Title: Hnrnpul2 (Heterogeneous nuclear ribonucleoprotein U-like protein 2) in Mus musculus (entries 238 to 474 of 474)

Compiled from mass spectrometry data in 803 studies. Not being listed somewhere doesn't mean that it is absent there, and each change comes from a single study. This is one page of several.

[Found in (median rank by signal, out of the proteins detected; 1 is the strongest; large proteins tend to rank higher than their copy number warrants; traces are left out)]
- sciatic nerve — rank 1100 of 5500 (6 studies, 440 to 1700)
- late 2-cell embryo — rank 1000 of 5200 (2 studies)
- suprachiasmatic nucleus — rank 560 of 1500 (1 study)
- mini-oocytes — rank 1100 of 6000 (1 study)
- Hoxb8 progenitor cells — rank 1000 of 4800 (1 study)
- subcutaneous white adipose tissue — rank 1200 of 6100 (3 studies, 940 to 1600)
- monocytic MDSCs — rank 640 of 1900 (1 study)
- MII oocytes — rank 1100 of 5200 (3 studies, 1000 to 1400)
- late 1-cell embryo — rank 1100 of 5200 (2 studies)
- aortic arch — rank 670 of 1900 (2 studies, 550 to 800)
- colonic mucus — rank 600 of 1500 (1 study)
- blastocyst — rank 1000 of 4300 (4 studies, 690 to 1000)
- aorta — rank 990 of 4000 (4 studies, 560 to 1200)
- synovial fluid — rank 690 of 2000 (1 study)
- muscle satellite cells — rank 820 of 2700 (1 study)
- gonadal adipose tissue — rank 1300 of 6400 (1 study)
- pancreas — rank 1300 of 7000 (3 studies, 1000 to 1600)
- peripheral nerve — rank 880 of 2900 (1 study)
- Purkinje cells — rank 830 of 2600 (1 study)
- cochlea — rank 600 of 1300 (1 study)
- immortalized macrophages — rank 980 of 3400 (2 studies, 580 to 1400)
- heart left ventricle — rank 1100 of 4600 (4 studies, 420 to 2200)
- skeletal muscle endothelial cells — rank 470 of 810 (1 study)
- superior mesenteric artery — rank 830 of 2400 (1 study)
- BMA3.1A7 cells — rank 1300 of 5500 (1 study)
- epididymal white adipose tissue — rank 1200 of 4800 (5 studies, 570 to 2200)
- ileum (Mus musculus with Schistosoma mansoni) — rank 550 of 1100 (1 study)
- striatum — rank 1300 of 5400 (8 studies, middle half 930 to 1400)
- KP-1 cells — rank 1100 of 3600 (1 study)
- hypothalamus — rank 1100 of 3900 (9 studies, middle half 990 to 1300)
- midbrain — rank 1300 of 5100 (1 study)
- hippocampal slice culture — rank 740 of 1800 (1 study)
- colon enterocytes — rank 680 of 1500 (1 study)
- liver — rank 1200 of 4800 (83 studies, middle half 960 to 1600)
- cardiomyocytes — rank 1100 of 3900 (2 studies, 1000 to 1200)
- colon crypt stem cells — rank 730 of 1600 (1 study)
- lens — rank 1000 of 3100 (2 studies, 720 to 1300)
- adipose tissue — rank 1500 of 6500 (1 study)
- nucleus accumbens — rank 810 of 1900 (3 studies, 770 to 1600)
- cortex — rank 1200 of 4200 (3 studies, 770 to 4500)
- 8-cell embryo — rank 1200 of 3900 (2 studies, 940 to 1400)
- dentate gyrus — rank 1200 of 3800 (2 studies, 760 to 1600)
- abscess interface (Mus musculus with Staphylococcus aureus) — rank 880 of 2200 (1 study)
- tail tendon — rank 910 of 2300 (1 study)
- kidney (Mus musculus with Mouse kidney parvovirus) — rank 860 of 2100 (1 study)
- colon absorptive progenitor cells — rank 770 of 1600 (1 study)
- Hepa 1-6 cells — rank 1500 of 6100 (2 studies, 1100 to 1900)
- brown adipose tissue — rank 1300 of 4600 (9 studies, middle half 1200 to 1500)
- tibialis anterior muscle — rank 960 of 2400 (2 studies, 870 to 1000)
- granulosa cells — rank 1100 of 3200 (1 study)
- RIL-175 cells — rank 870 of 1900 (1 study)
- kidney cortex — rank 820 of 1700 (1 study)
- lung tumor-derived cells — rank 860 of 1800 (1 study)
- ear dermis — rank 900 of 2000 (1 study)
- corpus callosum — rank 1500 of 5100 (2 studies, 1000 to 1900)
- spermatocytes — rank 1700 of 7000 (1 study)
- KPK cells — rank 1200 of 3700 (1 study)
- spinal cord — rank 1200 of 3300 (5 studies, 900 to 1700)
- skeletal muscle — rank 1200 of 3700 (12 studies, middle half 1000 to 1800)
- embryonic cerebral cortex — rank 1600 of 6200 (2 studies, 1200 to 2100)
- heart — rank 1400 of 4200 (26 studies, middle half 950 to 1600)
- intestinal smooth muscle — rank 660 of 960 (1 study)
- medial prefrontal cortex — rank 1000 of 2400 (1 study)
- 3T3-L1 adipocytes — rank 1200 of 3000 (1 study)
- cultured hippocampal neurons — rank 1400 of 4400 (1 study)
- C2C12 cells — rank 1700 of 6100 (2 studies)
- pericytes — rank 1500 of 5000 (1 study)
- prostate — rank 1200 of 3100 (2 studies, 1000 to 1400)
- morula — rank 1400 of 4300 (2 studies, 1100 to 1800)
- frontal cortex — rank 1700 of 5400 (2 studies, 1600 to 1900)
- right atrium — rank 1700 of 5500 (2 studies, 1600 to 1900)
- cortico-hippocampal neurons — rank 1500 of 3800 (1 study)
- soleus muscle — rank 1700 of 4900 (4 studies, 1400 to 2600)
- full-grown oocytes — rank 1400 of 3200 (2 studies, 1200 to 1500)
- left atrium — rank 1800 of 5300 (2 studies, 1700 to 1800)
- oocytes — rank 1500 of 3600 (5 studies, 950 to 2000)
- left ventricle — rank 1700 of 4900 (4 studies, 1600 to 2200)
- quadriceps muscle — rank 1600 of 4200 (2 studies, 1200 to 2000)
- back skin dermis — rank 1100 of 1900 (1 study)
- Pfa1 cells — rank 1600 of 4100 (1 study)
- RAW264.7 cells (Mus musculus with Streptococcus suis) — rank 1300 of 2800 (1 study)
- Pfa1 embryonic fibroblasts — rank 1100 of 1900 (1 study)
- right ventricle — rank 1800 of 4900 (3 studies, 1500 to 2600)
- flexor digitorum brevis muscle — rank 1000 of 1700 (1 study)
- cecal submucosal edema — rank 1200 of 2100 (1 study)
- CT26 cells — rank 1200 of 2100 (1 study)
- 2-cell embryo — rank 1300 of 2200 (1 study)
- bone marrow-derived macrophages (Mus musculus with Mycobacterium avium) — rank 1300 of 2100 (1 study)
- C2C12 myotubes — rank 2100 of 5400 (2 studies, 2000 to 2100)
- kidney abscess (Mus musculus with Staphylococcus aureus) — rank 1300 of 2100 (1 study)
- saliva — rank 1500 of 2700 (1 study)
- mammary xenograft tumor (Homo sapiens with Mus musculus) — rank 2700 of 8100 (1 study)
- sperm — rank 2000 of 4600 (2 studies, 1300 to 2800)
- primary hepatocytes — rank 2200 of 4900 (2 studies, 2100 to 2300)
- gastrocnemius muscle — rank 1900 of 3400 (5 studies, 930 to 2400)
- 1-cell embryo — rank 1700 of 2500 (1 study)
- GT1-7 cells — rank 2500 of 3700 (1 study)

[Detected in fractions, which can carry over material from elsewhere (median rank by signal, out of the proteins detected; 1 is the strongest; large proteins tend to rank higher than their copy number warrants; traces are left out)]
- brain, nucleus — rank 20 of 3100 (1 study)
- liver, nucleus — rank 21 of 2800 (1 study)
- brain, pericentric heterochromatin — rank 41 of 2800 (1 study)
- embryonic fibroblasts, chromatin gradient fraction 2 — rank 34 of 1900 (1 study)
- embryonic fibroblasts, chromatin gradient fraction 3 — rank 35 of 990 (1 study)
- liver, pericentric heterochromatin — rank 58 of 2100 (1 study)
- forebrain excitatory neurons, nucleus — rank 94 of 2100 (1 study)
- pluripotent stem cells, chromatin — rank 160 of 5600 (1 study)
- embryonic fibroblasts, chromatin gradient fraction 4 — rank 99 of 1900 (1 study)
- early differentiated embryonic stem cells, chromatin — rank 150 of 4200 (1 study)
- iKras PDAC cells, RNA-bound proteins (OOPS interface) — rank 110 of 2200 (1 study)
- induced regulatory T cells, cell surface — rank 120 of 2400 (1 study)
- retina outer nuclear layer, outer nuclear layer — rank 160 of 3200 (1 study)
- embryonic stem cells, chromatin — rank 180 of 3400 (6 studies, 110 to 370)
- cerebral cortex, synaptoneurosomes — rank 310 of 8600 (1 study)
- epiblast stem cells, chromatin — rank 240 of 4000 (1 study)
- pachytene/diplotene/diakinesis spermatocytes, chromatin — rank 180 of 2000 (1 study)
- testis, 80S ribosomes — rank 160 of 1300 (1 study)
- embryonic stem cells, nucleus — rank 310 of 4900 (2 studies, 73 to 550)
- spinal cord, insoluble fraction — rank 280 of 3800 (1 study)
- retina, membranes — rank 300 of 4200 (1 study)
- C2C12 cells, nucleus — rank 370 of 5800 (1 study)
- bone marrow-derived dendritic cells, phagosomes — rank 240 of 2300 (1 study)
- liver, post-nuclear supernatant — rank 310 of 3800 (1 study)
- liver, nuclear extract — rank 440 of 6500 (1 study)
- bone marrow, membranes — rank 510 of 8500 (1 study)
- lung, nuclear extract — rank 500 of 7400 (1 study)
- embryonic stem cells, nuclear extract — rank 350 of 3200 (2 studies, 330 to 370)
- bone marrow, cytoplasm — rank 550 of 7300 (1 study)
- kidney, nuclear extract — rank 570 of 7200 (1 study)
- small intestinal epithelial cells, membranes — rank 540 of 6400 (1 study)
- mesothelial cells, membranes — rank 550 of 6000 (1 study)
- brain, extracellular vesicles — rank 430 of 3700 (1 study)
- bone marrow neutrophils, neutrophil extracellular traps — rank 490 of 4600 (1 study)
- heart left ventricle, soluble fraction — rank 460 of 3800 (1 study)
- hepatic stellate cells, membranes — rank 500 of 3900 (1 study)
- brain microvessels, microvascular fragments — rank 800 of 9100 (1 study)
- splenic dendritic cells, intracellular compartment — rank 380 of 1500 (1 study)
- dermal microvascular endothelial cells, extracellular vesicles — rank 590 of 3300 (1 study)
- brain, synaptoneurosomes — rank 670 of 4300 (1 study)
- cortical neuron soma, soma — rank 780 of 5800 (1 study)
- T-cell blasts, exosomes — rank 580 of 3100 (1 study)
- bone marrow neutrophils, neutrophil extracellular traps (Mus musculus with SFTS virus) — rank 680 of 4200 (1 study)
- cortical neurons, membranes — rank 490 of 2100 (1 study)
- iKras PDAC cells, OOPS organic phase — rank 570 of 2600 (1 study)
- cerebral cortex, cytosol — rank 1100 of 8200 (1 study)
- leptotene/zygotene spermatocytes, chromatin — rank 490 of 1700 (1 study)
- MH-S cells, extracellular vesicles — rank 780 of 4300 (1 study)
- pancreas, soluble fraction — rank 760 of 4000 (1 study)
- T-cell blasts, T-cell immunological synaptosomes — rank 720 of 3300 (1 study)
- heart, membranes — rank 930 of 4900 (1 study)
- embryonic stem cells, cytosol — rank 790 of 3300 (1 study)
- stem cells, chromatin — rank 910 of 4300 (1 study)
- embryonic stem cells, mitotic chromosomes — rank 800 of 3100 (1 study)
- retina photoreceptor segments, photoreceptor segments — rank 800 of 3000 (1 study)
- 8661 pancreatic cancer cells, culture medium — rank 750 of 2600 (1 study)
- gastrocnemius muscle, soluble fraction — rank 990 of 4300 (1 study)
- hippocampus, cytosol — rank 1300 of 7800 (1 study)
- small intestinal epithelial cells, cytosol — rank 1100 of 4900 (1 study)
- brown adipose tissue, mitochondria — rank 1100 of 4300 (1 study)
- mesothelial cells, cytosol — rank 1100 of 4200 (1 study)
- gonadal white adipocytes, culture medium — rank 1500 of 6900 (1 study)
- liver, cytoplasm — rank 1700 of 6600 (1 study)

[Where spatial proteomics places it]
- nucleus, non-chromatin — E14TG2a cells
- nucleus — liver

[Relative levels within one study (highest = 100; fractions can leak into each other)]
- right atrium 100, left atrium 87, left ventricle 49, right ventricle 34
- spleen 100, thymus 72, lung 56, kidney 6
- tendon 100, muscle-tendon junction 48, skeletal muscle 36
- microglia 100, cultured microglia 25, BV-2 cells 9
- small intestine 100, large intestine 97, bone marrow 92, brain 81, down to liver 34
- paw skin 100, dorsal root ganglion 74, dorsal spinal cord 50, sciatic nerve 37
- fractions of neural stem cells: nucleus 100, whole 27, cytosol 20

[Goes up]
- rapamycin vs no rapamycin, both with anti-IgM + anti-CD40 + IL-4, in primary B cells from mouse lymph nodes, activated in culture: 1.8× (n=3)
- Acly shRNA knockdown vs control, in mouse C3H10T1/2 cells: 1.5× (n=3)
- neonatal vs normal-hearing adult, in cochleae of male BALB/c mice vs cochleae of adult male BALB/c mice: 1.8× (n=3)
- C. rodentium-attached vs non-attached cells, wild-type infection at 6 dpi, in EpCAM+ colonic epithelial cells sorted from distal colon of C57BL/6 mice: 1.4× (n=3)
- C. rodentium-attached vs non-attached cells, CRM12 infection at 6 dpi, in EpCAM+ colonic epithelial cells sorted from distal colon of C57BL/6 mice: 1.3× (n=3)
- day 4 neutrophils vs day 0 progenitors, control cells, in neutrophils differentiated from mouse Hoxb8 cells for 4 days vs mouse Hoxb8 cell-derived progenitors, before differentiation: 1.6× (n=3)
- unilateral ureteral obstruction vs sham operation, in kidney of adult mice: 2.1× (n=5)
- 4F mini-oocytes (day 21) vs in vivo fully grown oocytes, in oocyte-like cells (mini-oocytes) induced in culture from mouse embryonic stem cells vs fully grown oocytes collected from ovaries of mice: 1.8× (n=3)
- 8F mini-oocytes (day 21) vs in vivo fully grown oocytes, in oocyte-like cells (mini-oocytes) induced in culture from mouse embryonic stem cells vs fully grown oocytes collected from ovaries of mice: 1.6× (n=3)
- 24 h 2D culture of primary hepatocytes vs whole liver, in primary hepatocytes isolated from liver of adult male C57BL/6NTac mice and 2D-cultured vs liver of adult male C57BL/6NTac mice: 3.4× (n=8)
- Pkp2 conditional knockout vs control, in right ventricle of mice: 1.5× (n=5)
- Mov10l1 conditional knockout vs littermate control, in testes of adult mice: 1.8× (n=5)

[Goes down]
- LPS + IL-4 stimulation vs naive, in primary B cells from mouse lymph nodes, activated in culture: 2.1× (n=3)
- activated vs naive, in primary B cells from mouse lymph nodes: 1.5× (n=3)
- LPS and IL-4 (24 h) vs naive, in CD19+ B cells sorted from lymph nodes of adult C57BL/6 mice: 1.6× (n=3)
- anti-CD40 + IL-4 (40 h) vs naive, in B cells purified from lymph nodes of adult C57BL/6 mice: 2× (n=3)
- anti-IgM (40 h) vs naive, in B cells purified from lymph nodes of adult C57BL/6 mice: 1.6× (n=3)
- anti-IgM + anti-CD40 (40 h) vs naive, in B cells purified from lymph nodes of adult C57BL/6 mice: 2× (n=3)
- anti-IgM + anti-CD40 + IL-4 (40 h) vs naive, in B cells purified from lymph nodes of adult C57BL/6 mice: 2.1× (n=3)
- anti-IgM + IL-4 (40 h) vs naive, in B cells purified from lymph nodes of adult C57BL/6 mice: 2.1× (n=3)
- Compound 27 Elovl1 inhibitor (7 days) vs vehicle, in membrane fraction of bone marrow cells from INR leukemic mice co-cultured with bone marrow endothelial cells: 2× (n=3)
- CD3/CD28 stimulation for 48 h vs not stimulated, Foxk1 knockout, in CD8+ T cells from wild-type mice: 2.7× (n=4)
- Pam3CSK4 priming then transfected lipid IVa vs untreated, in immortalized bone-marrow-derived macrophages from mice: 1.5× (n=3)
- LPS (6 h) vs untreated, in immortalized mouse macrophages (wild type): 1.7× (n=3)
- LPS (24 h) vs untreated, in immortalized mouse macrophages (wild type): 1.7× (n=3)
- LPS (6 h) vs untreated, in MARCKS knockout cells, in immortalized mouse macrophages with CRISPR MARCKS knockout: 1.7× (n=3)
- LPS (24 h) vs untreated, in MARCKS knockout cells, in immortalized mouse macrophages with CRISPR MARCKS knockout: 1.6× (n=3)
- high-fat diet-induced obesity vs chow-fed control, in inguinal white adipose tissue of adult male C57BL/6J mice: 1.6× (n=5)
- 24 h activation with anti-CD3/CD28 vs resting, young mice, in naive CD4+ T cells purified from spleens of mice: 1.8× (n=3)
- beta-cell Vps41 knockout vs floxed control, in pancreatic islets of female mice: 1.5× (n=3)
- activated (CD11a-positive) vs control (CD11a-negative) CD4+ T cells, in P2rx7 knockout mice, in flow-sorted splenic CD4+ T cells from Plasmodium chabaudi-infected mice at day 6 of infection: 1.6× (n=3)
- high-fat diet in low responders vs control diet, in subcutaneous white adipose tissue of adult male C57BL/6 mice: 1.6× (n=5)

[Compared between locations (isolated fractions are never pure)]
- isolated brain endothelial cells vs full brain tissue, in Mus musculus: 2.6× higher (n=4)
- cerebellum vs hippocampus, males, in Mus musculus synaptic membranes: 2.4× higher (n=4)
- left atrium vs left ventricle, in heart tissue of mice: 1.8× higher (n=3)
- liver vs brain, in Mus musculus: 1.5× lower (n=2)
- liver vs brain, in Mus musculus: 1.6× lower (n=2)
- lung vs kidney, in Mus musculus: 8× higher (n=3)
- nucleus vs whole cell input, in mouse neural stem cells: 3.8× higher (n=4)
- nucleus vs cytosol, in mouse neural stem cells: 5.1× higher (n=4)
- outer nuclear layer vs photoreceptor segments, in control mice, in Mus musculus: 6.9× higher (n=6)
- right atrium vs right ventricle, in heart tissue of mice: 2.9× higher (n=3)
- TIS vs parental cell lysate, in Mus musculus T-cell blasts: 3.5× lower (n=3)
- tendon vs central muscle, in soleus muscle of mice, dissected into parts: 2.7× higher (n=4)
- tendon vs muscle-tendon junction, in soleus muscle of mice, dissected into parts: 2× higher (n=4)
- thymus vs spleen, in Mus musculus: 1.6× lower (n=3)

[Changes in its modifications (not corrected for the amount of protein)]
- S159 phosphorylation (Q00PI9): quizartinib (24 h) vs untreated, in mouse Ba/F3 cells expressing FLT3-ITD with the insertion in the juxtamembrane domain: 1.9× higher (n=4)
- S166 phosphorylation (Q00PI9): MEK inhibitor vs DMSO, in mouse Ba/F3 pro-B cells expressing JAK2 V617F: 2× higher (n=4)
- S166 phosphorylation (Q00PI9): Ybx1 shRNA knockdown vs non-targeting shRNA, in mouse Ba/F3 pro-B cells expressing JAK2 V617F: 2.9× lower (n=4)
- S166 phosphorylation (Q00PI9): quizartinib (24 h) vs untreated, in mouse Ba/F3 cells expressing FLT3-ITD with the insertion in the juxtamembrane domain: 2× higher (n=4)
- S166 phosphorylation (Q00PI9): pilocarpine-induced status epilepticus vs mock treatment, both 4 h after, diazepam given to both, in hippocampus of adult male C57BL/6N mice: 1.3× higher (n=4)
- S166 phosphorylation (Q00PI9): 32 °C vs 37 °C, both in 350 mOsm/l medium, in quiescent primary lung fibroblasts from mice, grown to confluence in culture: 1.3× lower (n=2)
- S183 phosphorylation (Q00PI9): day 3 vs day 1 after plating, Erk1 R84S, in mouse NIH3T3 cell clones stably expressing human Erk1: 3× lower (n=3)
- S183 phosphorylation (Q00PI9): BVD-523 vs no inhibitor, Erk1 R84S, day 3, in mouse NIH3T3 cell clones stably expressing human Erk1: 2.9× higher (n=3)
- S186 phosphorylation (Q00PI9): TNF vs untreated, both insulin-stimulated, in mouse 3T3-L1 adipocytes differentiated in culture: 1.6× lower (n=4)
- S186 phosphorylation (Q00PI9): TNF vs untreated, both unstimulated, in mouse 3T3-L1 adipocytes differentiated in culture: 2× lower (n=4)
- S191 phosphorylation (Q00PI9): TNF vs untreated, both unstimulated, in mouse 3T3-L1 adipocytes differentiated in culture: 2.5× lower (n=4)
- S191 phosphorylation (Q00PI9): JAK2 V617F vs wild-type JAK2, both untreated, in mouse Ba/F3 pro-B cells expressing JAK2: 1.7× lower (n=4)
- S222 phosphorylation (Q00PI9): high KCl (56 mM, 5 min) vs low KCl (5.6 mM, 5 min), in cultured hippocampal neurons from mouse embryos (DIV21): 1.6× higher (n=4)
- S224 phosphorylation (Q00PI9): quizartinib (24 h) vs untreated, in mouse Ba/F3 cells expressing FLT3-ITD with the insertion in the juxtamembrane domain: 8.8× higher (n=4)
- S224 phosphorylation (Q00PI9): 72 h of epiblast-like cell induction vs untreated, in mouse embryonic stem cells (E14TG2a) differentiated towards epiblast-like cells: 8.2× higher (n=4)
- S226 phosphorylation (Q00PI9): JAK2 V617F vs wild-type JAK2, both untreated, in mouse Ba/F3 pro-B cells expressing JAK2: 1.7× lower (n=4)
- S653 phosphorylation (Q00PI9): TNF vs untreated, both insulin-stimulated, in mouse 3T3-L1 adipocytes differentiated in culture: 1.6× lower (n=4)
- S653 phosphorylation (Q00PI9): HBSS starvation (1 h) vs fed DMEM, in ULK1-re-expressing cells, in ULK1/ULK2 double knockout mouse embryonic fibroblasts: 1.5× higher (n=5)
- T163 phosphorylation (Q00PI9): JAK2 V617F vs wild-type JAK2, both untreated, in mouse Ba/F3 pro-B cells expressing JAK2: 3.8× lower (n=4)
- T163 phosphorylation (Q00PI9): MEK inhibitor vs DMSO, in mouse Ba/F3 pro-B cells expressing JAK2 V617F: 1.5× higher (n=4)
- T163 phosphorylation (Q00PI9): quizartinib (24 h) vs untreated, in mouse Ba/F3 cells expressing FLT3-ITD with the insertion in the juxtamembrane domain: 1.7× higher (n=4)
- T163 phosphorylation (Q00PI9): pilocarpine-induced status epilepticus vs mock treatment, both 4 h after, diazepam given to both, in hippocampus of adult male C57BL/6N mice: 1.4× higher (n=4)